TEP1-F (Tep3), Drosophila melanogaster [Q9VLY7]

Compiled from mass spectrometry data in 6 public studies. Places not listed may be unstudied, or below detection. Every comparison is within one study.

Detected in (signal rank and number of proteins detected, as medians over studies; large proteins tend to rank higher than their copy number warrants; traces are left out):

* head  #2200 of 5300 (3 studies, 1800 to 2400)
* prepupa  #2900 of 6900 (1 study)
* larva  #2600 of 5100 (2 studies, 2300 to 2900)

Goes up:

* whole third instar Drosophila melanogaster larvae | POLγ exonuclease-deficient mtDNA mutator vs tamas wild-type control | 1.6× (n=4)

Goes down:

* indirect flight muscles of adult Drosophila melanogaster | salm knockdown vs wild type | 1.5× (n=2)

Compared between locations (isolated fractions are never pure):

* Drosophila melanogaster | jump muscle vs flight muscle | 1.7× higher (n=2)